Protein content of a commercial pregnant mare serum gonadotropin preparation (horse), product C

Equine chorionic gonadotropin (eCG), sold as pregnant mare serum gonadotropin (PMSG), is a glycoprotein hormone used to induce oestrus in farm animals. It is made by crude purification from the serum of pregnant mares, so commercial lots contain other serum proteins besides the hormone. In horses the eCG beta chain is encoded by the LH beta gene and is reported as lutropin/choriogonadotropin subunit beta. This page lists proteins identified by LC-MS/MS in one commercial product.

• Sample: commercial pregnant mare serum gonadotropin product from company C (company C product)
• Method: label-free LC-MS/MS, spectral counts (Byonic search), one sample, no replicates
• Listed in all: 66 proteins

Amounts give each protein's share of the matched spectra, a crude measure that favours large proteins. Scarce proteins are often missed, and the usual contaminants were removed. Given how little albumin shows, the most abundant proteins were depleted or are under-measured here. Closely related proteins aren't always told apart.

1. Albumin (ALB): 10%
2. Extracellular matrix protein 1 (ECM1): 7.7%
3. Protein AMBP (AMBP): 7.6%
4. Lutropin/choriogonadotropin subunit beta (LHB): 5.3%
5. Vitamin D-binding protein (GC): 5%
6. Apolipoprotein D (APOD): 3.9%
7. Transthyretin (TTR): 3.2%
8. Serpin family G member 1 (SERPING1): 2.7%
9. Trans-golgi network protein 2 (TGOLN2): 2.7%
10. Golgi membrane protein 1 (GOLM1): 2.1%
11. Apolipoprotein A-I (APOA1): 2%
12. Brain abundant membrane attached signal protein 1 (BASP1): 1.9%
13. Antithrombin-III (SERPINC1): 1.7%
14. Sushi domain-containing protein (A0A3Q2L5F0): 1.5%
15. Prosaposin (PSAP): 1.4%
16. Beta-2-glycoprotein 1 (APOH): 1.3%
17. Hemoglobin subunit beta (HBB): 1.3%
18. Protein HEG homolog 1 (HEG1): 1.2%
19. Fibrillin-1 (FBN1): 1.1%
20. Insulin-like growth factor-binding protein 3 (IGFBP3): 1.1%
21. Clusterin (CLU): 1.1%
22. MANSC domain containing 1 (MANSC1): 1.1%
23. Progranulin (GRN): 0.94%
24. Collagen type I alpha 1 chain (COL1A1): 0.94%
25. Apolipoprotein C-III (APOC3): 0.94%
26. Ceruloplasmin (CP): 0.94%
27. Serpin family A member 1 (SERPINA1): 0.94%
28. Fibrinogen A-alpha chain (O97641): 0.83%
29. TNF receptor superfamily member 1B (TNFRSF1B): 0.83%
30. Complement C2 (C2): 0.83%
31. Sushi domain-containing protein (LOC100057298): 0.83%
32. Neurogenic locus notch homolog protein 2 (NOTCH2): 0.83%
33. Reversion-inducing cysteine-rich protein with Kazal motifs (RECK): 0.71%
34. Thymosin beta-4 (TMSB4): 0.71%
35. Cysteine-rich secretory protein 3 (CRISP3): 0.59%
36. Solute carrier family 38 member 10 (SLC38A10): 0.59%
37. Tissue factor pathway inhibitor (TFPI): 0.59%
38. Neurogenic locus notch homolog protein 3 (NOTCH3): 0.59%
39. Maltase-glucoamylase (MGAM): 0.59%
40. Ig-like domain-containing protein (A0A9L0S6C6): 0.47%
41. Haptoglobin (LOC100067869): 0.47%
42. Calmodulin 1 (A0A3Q2HKL5): 0.47%
43. Serine/threonine-protein kinase receptor (TGFBR2): 0.47%
44. Superoxide dismutase [Cu-Zn] (SOD1): 0.47%
45. Folate receptor beta (FOLR2): 0.47%
46. Latent-transforming growth factor beta-binding protein 4 (LTBP4): 0.47%
47. Tumor necrosis factor receptor superfamily member 21 (TNFRSF21): 0.47%
48. Myristoylated alanine-rich C-kinase substrate (MARCKS): 0.47%
49. Apolipoprotein A-II (APOA2): 0.47%
50. Serpin family F member 2 (SERPINF2): 0.47%
51. Uncharacterized protein (A0A9L0SX36): 0.47%
52. Complement component C7 (C7): 0.47%
53. Multimerin-1 (MMRN1): 0.35%
54. Insulin-like growth factor-binding protein 7 (IGFBP7): 0.35%
55. Insulin-like growth factor-binding protein 6 (IGFBP6): 0.35%
56. C-C motif chemokine (A0A9L0R7I8): 0.35%
57. Alpha-endosulfine (ENSA): 0.35%
58. Multifunctional fusion protein (LOC100630489): 0.35%
59. Serine peptidase inhibitor Kazal type 5 (SPINK5): 0.35%
60. Latent-transforming growth factor beta-binding protein 2 (LTBP2): 0.35%
61. Transcobalamin 1 (TCN1): 0.35%
62. Membrane cofactor protein (A0A5F5PU33): 0.35%
63. CD34 molecule (CD34): 0.35%
64. T-cell differentiation antigen CD6 (CD6): 0.35%
65. ABI family member 3 binding protein (ABI3BP): 0.35%
66. Beta-microseminoprotein (MSMB): 0.35%

Albumin tops this preparation, followed by extracellular matrix protein 1, AMBP and the eCG beta subunit (LHB), which is relatively prominent here. Several apolipoproteins (A-I, A-II, C-III, D) and other plasma proteins such as vitamin D-binding protein and transthyretin are present, alongside some membrane and cell-surface proteins (NOTCH2, NOTCH3, TGFBR2) that are unexpected in serum. The product is a partially purified fraction, not whole serum.